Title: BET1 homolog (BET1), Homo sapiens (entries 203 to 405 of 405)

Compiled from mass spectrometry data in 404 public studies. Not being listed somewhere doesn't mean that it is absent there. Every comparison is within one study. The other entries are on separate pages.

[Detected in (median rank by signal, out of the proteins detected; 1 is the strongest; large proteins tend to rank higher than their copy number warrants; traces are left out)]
SH-SY5Y cells	#4100 of 7500 (6 studies, 2600 to 5900)
fibroblasts	#4000 of 7200 (2 studies, 4000 to 4100)
kidney tubular epithelial cells	#4600 of 9200 (1 study)
LNCaP cells	#3800 of 6400 (2 studies, 3300 to 4400)
thoracic aorta	#3900 of 6800 (1 study)
AGS cells	#3800 of 6500 (2 studies, 3100 to 4600)
gingival fibroblasts (Homo sapiens with Human alphaherpesvirus 1)	#3400 of 5200 (1 study)
SCaBER cells	#3500 of 5400 (1 study)
HCT116 cells	#4100 of 7200 (7 studies, 2200 to 5000)
tonsil	#3400 of 5000 (1 study)
RC-K8 cells	#4300 of 7800 (1 study)
OVSAHO cells	#3400 of 5000 (1 study)
adrenal gland	#3800 of 6300 (1 study)
HEK293T cells	#4100 of 7200 (10 studies, middle half 3900 to 4700)
renal proximal tubular epithelial cells	#4200 of 7500 (1 study)
breast tumor	#3400 of 4900 (1 study)
osteosarcoma cells	#4100 of 7100 (1 study)
bronchial epithelial cells (Homo sapiens with Severe acute respiratory syndrome-related coronavirus)	#3600 of 5400 (1 study)
HL-60 cells	#3600 of 5500 (2 studies, 3600 to 3700)
Flp-In 293 cells	#4300 of 7700 (1 study)
LS180 cells	#5100 of 11000 (1 study)
TIG-3 cells	#4000 of 6700 (1 study)
lentoid bodies	#4600 of 8700 (1 study)
THP-1 cells	#3800 of 6000 (3 studies, 1200 to 4400)
iPSC-derived neurons	#4100 of 6900 (5 studies, 1900 to 4600)
embryonic stem cells	#4600 of 8400 (2 studies, 2900 to 6300)
SU.86.86 cells	#4500 of 7900 (1 study)
A375 cells	#4200 of 6900 (4 studies, 2600 to 5200)
fibroblasts (Homo sapiens with human cytomegalovirus)	#4100 of 6600 (1 study)
iPSC-derived macrophages	#4800 of 9100 (1 study)
KYSE-270 cells	#4600 of 8300 (1 study)
RS4;11 cells	#3900 of 5800 (1 study)
ME-1 cells	#3900 of 5800 (1 study)
giant cell tumor of bone cells	#4300 of 7000 (1 study)
PL-21 cells	#3900 of 5700 (1 study)
induced neurons	#4700 of 8100 (2 studies, 3500 to 5800)
enteroids	#4100 of 6300 (1 study)
CD8+ CAR-T cells	#4200 of 6400 (1 study)
HEK293 Flp-In cells	#4800 of 8400 (1 study)
OECM-1 cells	#4300 of 6700 (1 study)
soleus muscle	#4000 of 5800 (1 study)
articular chondrocytes	#4500 of 7200 (1 study)
retinal pigment epithelium	#4500 of 7100 (1 study)
kidney cortex	#4200 of 6200 (1 study)
iPSC-derived cardiomyocytes	#4300 of 6500 (3 studies, 3400 to 4500)
U1 cells (Homo sapiens with Human immunodeficiency virus 1)	#4300 of 6400 (1 study)
SUM159PT cells	#4200 of 6200 (2 studies, 3500 to 4900)
OVCAR-8 cells	#4200 of 6000 (1 study)
trophectoderm-like cells	#5000 of 8600 (1 study)
HAP1 cells	#4700 of 7600 (3 studies, 4300 to 5100)
mesenchymal stem cells	#4600 of 6900 (2 studies, 4300 to 4900)
Calu-3 cells	#4700 of 7400 (2 studies, 4400 to 5100)
A-498 cells	#4700 of 7400 (1 study)
iPSC-derived astrocytes	#4600 of 6900 (2 studies, 4500 to 4600)
cardiac organoids	#4500 of 6600 (1 study)
cholangiocytes	#4800 of 7500 (1 study)
WM239A cells	#4700 of 7100 (1 study)
organotypic epidermis	#4600 of 6700 (1 study)
Calu-3 cells (Homo sapiens with Severe acute respiratory syndrome coronavirus 2)	#4800 of 7400 (1 study)
synovial membrane	#4700 of 7000 (1 study)
CD4+ T cells	#5000 of 7700 (1 study)
NALM-6 cells	#5100 of 8100 (1 study)
LPS141 cells	#4600 of 6600 (1 study)
CD34+ hematopoietic stem/progenitor cells	#4800 of 7000 (1 study)
Caco-2 cells (Homo sapiens with Severe acute respiratory syndrome coronavirus 2)	#4900 of 7400 (1 study)
HFFF-TERT fibroblasts (Homo sapiens with human cytomegalovirus)	#5000 of 7300 (1 study)
BE(2)-C cells	#5000 of 7400 (1 study)
MDA-MB-468 cells	#6100 of 11000 (1 study)
HaCaT cells	#5600 of 9000 (2 studies, 5000 to 6200)
TT cells	#5300 of 8100 (1 study)
melanoma	#5100 of 7300 (1 study)
LM2 cells	#5100 of 7400 (1 study)
KBM-7 cells	#5200 of 7500 (1 study)
iPSC-derived neuronal cells	#5300 of 7600 (1 study)
ARPE-19 cells	#5600 of 8300 (1 study)
embryoid bodies	#6200 of 9500 (1 study)
SK-MEL-28 cells	#6700 of 11000 (1 study)

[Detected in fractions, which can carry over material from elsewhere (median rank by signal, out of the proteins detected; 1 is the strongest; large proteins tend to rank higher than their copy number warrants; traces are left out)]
SK-N-AS cells, plasma membrane	#240 of 4400 (1 study)
NGP cells, plasma membrane	#350 of 5500 (1 study)
NB-EBC1 cells, plasma membrane	#480 of 5000 (1 study)
ARPE-19 cells, late endosomes	#370 of 2400 (1 study)
SH-SY5Y cells, plasma membrane	#600 of 4600 (1 study)
IMR-5 cells, plasma membrane	#610 of 4500 (1 study)
HEK293T cells, REEP5-positive ER membrane vesicles	#660 of 3700 (1 study)
SK-N-BE(2)-C cells, plasma membrane	#770 of 4900 (1 study)
Kelly cells, plasma membrane	#640 of 3400 (1 study)
ARPE-19 cells, early endosomes	#620 of 2600 (1 study)
HEK293F cells, sucrose cushion pellet	#580 of 2000 (1 study)
neuroblastoma xenograft, plasma membrane	#860 of 4300 (1 study)
HEK293F cells, microsomes	#850 of 3500 (1 study)
MDA-MB-231 cells, membranes	#940 of 4300 (1 study)
SHEP21N cells, membranes	#820 of 3200 (1 study)
K562 cells, mitochondria insoluble fraction	#770 of 2700 (1 study)
NBL-S cells, plasma membrane	#1100 of 4800 (1 study)
rhabdomyosarcoma cells, membranes	#910 of 3300 (1 study)
HEK293F cells, cytosol	#850 of 2900 (1 study)
glioblastoma cells, mitochondria-associated membranes	#1400 of 7500 (1 study)

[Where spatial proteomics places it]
Golgi apparatus, including endosome and lysosome	MCF7 cells, NCI-H322 cells
nuclear outer membrane-endoplasmic reticulum membrane network	HEK293 cells
endoplasmic reticulum-Golgi intermediate compartment	HEK293 cells

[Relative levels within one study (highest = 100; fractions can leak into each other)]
thyroid cancer cells 100, central nervous system cancer cell lines 31, kidney cancer cell lines 28, pancreas cancer cell lines 23, down to haematopoietic and lymphoid cancer cell lines 12
SK-MEL-3 cells 100, G-361 cells 45, RPMI-7951 cells 37, SK-MEL-1 cells 32, down to A375 cells 12
COR-L24 cells 100, SU.86.86 cells 66, KYSE-270 cells 61, TT cells 41
SNU-182 cells 100, PLC/PRF/5 cells 64, SNU-387 cells 53, HepG2 cells 39, down to HLF cells 16
K562 cells 100, NCI-H1975 cells 90, NCI-H2030 cells 74, SK-MEL-2 cells 74, down to LPS141 cells 33
AsPC-1 cells 100, HPAC cells 37, MIA PaCa-2 cells 10, PANC-1 cells 9, down to SW1990 cells 1
SNU-182 cells 100, PLC/PRF/5 cells 64, SNU-387 cells 52, HepG2 cells 39, down to HLF cells 16
GIN31 cells membranes 100, GIN28 cells membranes 56, GIN8 cells membranes 53, astrocytes membranes 31
CaOV3 cells 100, KURAMOCHI cells 50, OVSAHO cells 47, ES-2 cells 28, down to NIH:OVCAR-3 cells 12
fractions of HEK293T cells: REEP5-positive ER membrane vesicles 100, microsomes 12, whole 3

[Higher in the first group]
6 Gy irradiation (48 h) vs untreated, in PBRM1 knockout cells [human 1BR3-hTERT immortalized fibroblasts]: 1.5x (n=2)
SARS-CoV-2 infection vs mock [primary human brain astrocytes cultured from healthy cortical tissue]: 1.7x (n=3)
HIV-1 and SARS-CoV-2 co-infection vs mock [primary human brain astrocytes cultured from healthy cortical tissue]: 1.7x (n=3)
auxin-induced UPF1 depletion (18 h) vs DMSO [human HCT116 cells with auxin-inducible degron-tagged UPF1]: 1.7x (n=5)
NDUFA8 knockout vs wild type [human HEK293T cells]: 1.5x (n=3)
cysteine-free medium vs complete medium (24 h) [human HEK293T cells]: 2x (n=4)
MG132 vs DMSO in cysteine-free medium [human HEK293T cells]: 2.3x (n=4)
MLN4924 vs DMSO in cysteine-free medium [human HEK293T cells]: 2.1x (n=4)
50 µM mitragynine (24 h) vs DMSO vehicle [human HT-29 colorectal adenocarcinoma cells]: 1.5x (n=5)
replicative senescent vs proliferative [NP-40-insoluble fraction of human IMR90 lung fibroblasts]: 1.6x (n=4)
Inflachromene (5 days) vs untreated [proliferative early-passage human IMR90 lung fibroblasts]: 2x (n=3)
DMAG-17 (3 days) vs untreated [proliferative early-passage human IMR90 lung fibroblasts]: 1.8x (n=3)
hydrogen peroxide (2 h, lysed 24 h later) vs untreated [proliferative early-passage human IMR90 lung fibroblasts]: 1.6x (n=3)
passage 0 vs day 17 of differentiation [human induced pluripotent stem cells differentiated into keratinocytes in culture]: 3.6x (n=5)
day 4 of differentiation vs day 0 iPSCs [human Ff-I01 iPSCs differentiated into hepatocyte-like cells in 2D culture]: 1.7x (n=2)
day 7 of differentiation vs day 0 iPSCs [human Ff-I01 iPSCs differentiated into hepatocyte-like cells in 2D culture]: 2.2x (n=3)
day 9 of differentiation vs day 0 iPSCs [human Ff-I01 iPSCs differentiated into hepatocyte-like cells in 2D culture]: 1.8x (n=3)
day 11 of differentiation vs day 0 iPSCs [human Ff-I01 iPSCs differentiated into hepatocyte-like cells in 2D culture]: 2.1x (n=3); this study has 3 more such comparisons
apical-out suspension culture vs Matrigel culture, both in differentiation medium for 6 days [human jejunal enteroids derived from adult stem cells]: 2.8x (n=4)
CTL019 CAR-T cells (3 days) vs no CAR-T cells, non-targeting control [human JeKo-1 mantle cell lymphoma cells with CRISPR activation]: 1.6x (n=3)
ATP6V1E1 knockdown vs non-targeting control [lysosomes isolated by Lyso-IP from human K562 CRISPRi cells (total lysosomal extract)]: 2.5x (n=3)
LNCaP prostate cancer cells vs benign RWPE-1 cells, both in MEM [human LNCaP prostate cancer cells vs human RWPE-1 benign prostate epithelial cells]: 1.6x (n=3)
10 nM R1881 vs ethanol vehicle [human LNCaP cells grown in charcoal-stripped serum medium]: 1.6x (n=3)
lung tumor vs normal tumor-adjacent tissue [lung tissue of non-small cell lung cancer patients]: 1.9x (n=25)
FGF2 (24 h) vs control [human MCF-7 breast cancer cells]: 1.5x (n=3)
long-term estrogen-deprived (LTED) vs parental, both serum-starved and unstimulated [human MCF7 breast cancer cells]: 2x (n=3)
long-term estrogen-deprived (LTED) cells in their own estrogen-free medium vs parental cells in normal medium [human MCF7 breast cancer cells]: 2.6x (n=3)
long-term estrogen deprivation vs parental regular medium [human MCF7 breast cancer cells]: 2x (n=3)
IFN-γ (48 h) vs no IFN-γ, both with PTP4A1 siRNA [human NCI-H1944 lung adenocarcinoma cells]: 1.3x (n=3)
JWJ-01-306 (5 days) vs DMSO [human pancreatic ductal adenocarcinoma cells]: 1.6x (n=3)
day 59 duct-like organoids vs day 13 pancreatic progenitors [pancreatic cells differentiated in vitro from human embryonic stem cell line HUES8]: 1.5x (n=3)
long-term zinc treatment vs untreated [human PC-3 prostate cancer cells]: 1.8x (n=3)
PC3 prostate cancer cells vs benign RWPE-1 cells, both in MEM [human PC3 prostate cancer cells vs human RWPE-1 benign prostate epithelial cells]: 2x (n=3)
palbociclib 6 days vs 2 days [human RPE1 cells arrested in G1 with palbociclib]: 2.3x (n=3)
10 µM TBBPA vs DMSO (4 days) [in vitro differentiated human SGBS adipocytes]: 1.5x (n=4)
10 µM TBBPA vs DMSO (8 days) [in vitro differentiated human SGBS adipocytes]: 2.2x (n=4)
10 µM TCBPA vs DMSO (8 days) [in vitro differentiated human SGBS adipocytes]: 2.2x (n=4)
CDS2 knockout vs control sgRNA [human SK-MEL-2 melanoma cells]: 1.5x (n=4)

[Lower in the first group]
cortical organoids (IDMA medium) vs undifferentiated iPSCs [10-week cortical organoids differentiated from human induced pluripotent stem cells vs human induced pluripotent stem cells (UCLiOO017-A-1 line)]: 2.2x (n=3)
NDUFS2 knockout vs wild type [human HEK293T cells]: 1.6x (n=3)
25 µM mitragynine (24 h) vs DMSO vehicle [human HT-29 colorectal adenocarcinoma cells]: 1.6x (n=5)
induced hepatocytes vs iPSCs, both control [induced hepatocytes differentiated from human iPSCs in culture vs human induced pluripotent stem cells]: 1.5x (n=5)
Ngn2-induced neurons (18 days) vs hiPSCs [human hiPSC-derived Ngn2-induced neurons vs human hiPSCs]: 4.3x (n=2)
day 14 of neuronal induction vs undifferentiated iPSCs [human iPSC-derived cells carrying doxycycline-inducible NGN2, cultured feeder-free]: 1.7x (n=3)
day 17 of differentiation vs day 0 [human induced pluripotent stem cells differentiated into keratinocytes in culture]: 3x (n=5)
large cell neuroendocrine carcinoma vs adenocarcinoma [early-stage non-small cell lung cancer tumours]: 1.4x (n=10)
acinar cell carcinoma vs normal [formalin-fixed paraffin-embedded pancreas tissue from people]: 1.9x (n=9)
pancreatoblastoma vs normal [formalin-fixed paraffin-embedded pancreas tissue from people]: quantified only in normal (n=9)
48 h after enzymatic dissociation vs undissociated monolayer [human induced pluripotent stem cell-derived retinal pigment epithelium monolayers]: 1.6x (n=3)
differentiated vs undifferentiated, wild type [human SH-SY5Y neuroblastoma cells]: 2x (n=3)
MPP8 knockout vs non-targeting control [human SK-N-BE2 neuroblastoma cells expressing Cas9]: quantified only in NTC control (n=3)
SW620 vs SW480 cells [human SW620 colorectal adenocarcinoma cells vs human SW480 colorectal adenocarcinoma cells]: 1.6x (n=3)

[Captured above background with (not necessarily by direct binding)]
APEX2-CFTR WT pull-down vs non-transfected cells [streptavidin pull-downs of biotinylated proteins from human HEK293 cells]: quantified only in APEX2-CFTR WT (n=3)
anti-TOMM20 antibody vs control IgG [antibody-guided proximity-labeling pull-downs from human HEK293T cells]: 5.9x (n=3)
APEX2-SEC12 vs APEX2 alone, in TECPR2 mutant cells [human 293T cells expressing APEX2 alone or APEX2-tagged ER exit site components]: quantified only in MUT SEC12 (n=4)
TMEM192-3xHA vs TMEM192-2xFLAG IP, in TECPR2 mutant cells [lysosome immunoprecipitations from human 293T cells expressing tagged TMEM192]: quantified only in MUT HA LysoIP (n=4)
ZDHHC15(Y184G) vs wild-type ZDHHC15, both labelled with 20-cPr probe [probe-labelled, click-enriched proteins from human HEK293T cells overexpressing ZDHHC15]: quantified only in Y184G mutant (n=4)
FAM134B BiCAP pull-down vs control vector pull-down [anti-GFP BiCAP pull-downs from human HEK293T cells co-expressing V1 and V2 constructs]: 2.2x (n=3)
with hydroxylamine vs without hydroxylamine [acyl-biotin exchange pull-downs from human HEK293T cells]: quantified only in with hydroxylamine (n=2)
alk-16 labelling vs DMSO, both hydroxylamine eluted [click chemistry streptavidin pull-downs (hydroxylamine eluted) from human HEK293T cells]: quantified only in alk-16 (n=3)
Af1521 beads vs empty beads, with wild-type PARP14 expressed [Af1521 macrodomain pull-downs from human HEK293T cells expressing YFP-PARP14 vs empty control-bead pull-downs from human HEK293T cells expressing YFP-PARP14]: quantified only in WT Af1521 (n=5, technical repeats)
NS4A BioID vs negative control [BioID proximity-labelled proteins from human T-REx HEK293 cells]: 28x (n=4)
NS4B BioID vs negative control [BioID proximity-labelled proteins from human T-REx HEK293 cells]: 8.9x (n=4)
Rab3b-APEX2 pull-down vs NES-APEX2 pull-down [streptavidin pull-downs of biotinylated proteins from human umbilical vein endothelial cells (HUVEC)]: quantified only in Rab3b-APEX2 (n=3)

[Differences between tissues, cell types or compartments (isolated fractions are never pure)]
membrane/organelle fraction vs cytosol, resting cells [Homo sapiens CD4+ T cells]: 5.5x higher (n=3)
nuclear fraction vs cytoplasmic fraction [Homo sapiens HEK293F cells]: 1.9x higher (n=4)
microsomes vs cell lysate [human HEK293T cells expressing cleavable epitope-tagged REEP5]: 3.1x higher (n=3)
HLE cells vs PH5CH hepatocytes [Homo sapiens]: 1.9x lower (n=3)
KURAMOCHI vs CAOV3 cells [Homo sapiens]: 1.9x lower (n=6)

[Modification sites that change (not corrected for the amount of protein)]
K58 ubiquitination (GlyGly-Lys) (O15155): SARS-CoV-2 infection (24 h) vs mock [human A549-ACE2 cells]: 3.3x higher (n=4)
S48 phosphorylation (O15155): 30 min anti-IgM stimulation vs unstimulated, both with DMSO solvent [human BL-2 Burkitt lymphoma cells]: 1.6x higher (n=2)
S50 phosphorylation (O15155): HBSS starvation (1 h) vs fed DMEM [human A549 cells]: 2.3x higher (n=6)
S50 phosphorylation (O15155): SARS-CoV-2 infection (24 h) vs mock [human A549-ACE2 cells]: 1.8x higher (n=3)
S50 phosphorylation (O15155): 30 min anti-IgM stimulation vs unstimulated, both with DMSO solvent [human BL-2 Burkitt lymphoma cells]: 1.5x higher (n=2)
S50 phosphorylation (O15155): CRP-XL (10 µg/ml, 5 min) vs resting [washed blood platelets from healthy adult volunteers]: 2.8x higher (n=5)
S50 phosphorylation (O15155): 10% serum (10 min) vs untreated [human BT-474 cells]: 2.9x lower (n=4)
S50 phosphorylation (O15155): Prostetin (250 nM, 1 h) vs DMSO, both stimulated with bFGF [human D425 medulloblastoma cells]: 1.5x lower (n=3)
S50 phosphorylation (O15155): 10% serum (10 min) vs untreated [human DLD-1 cells]: 1.7x higher (n=4)
S50 phosphorylation (O15155): Salmonella infection for 2 h vs 30 min [human HCT116 cells]: 1.7x lower (n=3)
S50 phosphorylation (O15155): 10% serum (10 min) vs untreated [human MIA PaCa-2 cells]: 1.6x lower (n=4)
S50 phosphorylation (O15155): vvDD-IL2 vaccinia virus infection vs mock [human PANC-1 pancreatic carcinoma cells]: 1.4x lower (n=4)
S50 phosphorylation (O15155): DYRK1A(WT)-SFB overexpression vs parental [human RPE-1 retinal pigment epithelial cells]: 1.5x higher (n=4)
S50 phosphorylation (O15155): kinase-dead DYRK1A(K188R)-SFB vs wild-type DYRK1A-SFB overexpression [human RPE-1 retinal pigment epithelial cells]: 1.5x lower (n=4)
S50 phosphorylation (O15155): 2 µM rosiglitazone vs solvent control [differentiated human SGBS adipocytes at day 12]: 1.5x higher (n=4)
S50 phosphorylation (O15155): differentiated adipocytes (solvent) vs preadipocytes [differentiated human SGBS adipocytes at day 12 vs human SGBS preadipocytes]: 4x higher (n=4)
S50 phosphorylation (O15155): SCF (8 min) vs untreated [human skin-derived mast cells cultured from skin]: 2.6x higher (n=3)
S50 phosphorylation (O15155): SCF (30 min) vs untreated [human skin-derived mast cells cultured from skin]: 2.2x higher (n=3)
S50 phosphorylation (O15155): SCF (8 min) vs untreated [human skin-derived mast cells cultured from foreskin tissue]: 2.6x higher (n=3)
S50 phosphorylation (O15155): SCF (30 min) vs untreated [human skin-derived mast cells cultured from foreskin tissue]: 2.2x higher (n=3)
S50 phosphorylation (O15155): 4 days vs 0 min of differentiation [human pluripotent stem cells differentiating into cerebral organoids]: 1.6x higher (n=4)
S50 phosphorylation (O15155): 8 days vs 0 min of differentiation [human pluripotent stem cells differentiating into cerebral organoids]: 1.5x higher (n=4)
S50 phosphorylation (O15155): LB-100 (4 µM, 12 h) vs untreated [human SW-480 colorectal adenocarcinoma cells]: 2x higher (n=4)
S50 phosphorylation (O15155): hypertonic shock for 5 min vs untreated control [human WTC11 induced pluripotent stem cells in pluripotency medium]: 6.3x higher (n=4)